ITM2B Integral membrane protein 2B in Sus scrofa

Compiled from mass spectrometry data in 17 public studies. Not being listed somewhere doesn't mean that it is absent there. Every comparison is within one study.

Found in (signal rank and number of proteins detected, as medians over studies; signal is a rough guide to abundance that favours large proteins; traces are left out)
- glomerulus | rank 370 of 1400 (1 study)
- blood plasma | rank 420 of 1000 (1 study)
- cerebrospinal fluid | rank 360 of 740 (1 study)
- stomach fundus | rank 710 of 2400 (1 study)
- sperm | rank 730 of 1700 (1 study)
- anterior pituitary cells | rank 1900 of 6400 (1 study)
- sperm | rank 1100 of 1800 (1 study)
- ileum | rank 1800 of 3300 (1 study)
- longissimus dorsi muscle | rank 2200 of 5100 (1 study)
- stomach pylorus | rank 1800 of 3000 (1 study)
- pancreatic ductal organoids | rank 3200 of 8300 (1 study)
- cecum | rank 2200 of 3500 (1 study)
- lung | rank 2500 of 4600 (1 study)
- kidney | rank 2200 of 3300 (1 study)
- lung | rank 3400 of 6100 (1 study)
- left atrium | rank 3500 of 5200 (1 study)
- pancreas | rank 4500 of 6900 (1 study)

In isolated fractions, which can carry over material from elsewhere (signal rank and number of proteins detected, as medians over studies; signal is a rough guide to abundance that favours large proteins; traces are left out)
- seminal plasma, extracellular vesicles | rank 280 of 1700 (2 studies, 230 to 340)

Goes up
- born to hyperglycemic mothers vs born to normoglycemic mothers [liver of 3-day-old wild-type piglets]: 1.6-fold (n=9)